PF3D7_1201500, GPN-loop GTPase 1, Plasmodium falciparum [Q8I630]

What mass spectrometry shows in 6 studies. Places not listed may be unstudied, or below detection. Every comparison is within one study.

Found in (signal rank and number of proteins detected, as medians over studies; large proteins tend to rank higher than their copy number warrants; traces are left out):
- cultured cells  rank 980 of 3800 (2 studies, 720 to 1200)
- asexual blood stage (Plasmodium falciparum with Homo sapiens)  rank 1400 of 5900 (1 study)
- stage V gametocytes  rank 1100 of 2300 (1 study)
- cultured cells (Plasmodium falciparum with Homo sapiens)  rank 1500 of 2600 (1 study)
- gametocytes  rank 2200 of 4300 (1 study)

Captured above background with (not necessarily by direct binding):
- PfSAMS-GFP-BirA pull-down vs wild-type NF54 control pull-down [streptavidin pull-downs from schizont-stage Plasmodium falciparum NF54 parasites cultured in human erythrocytes]: quantified only in PfSAMS BioID (n=3)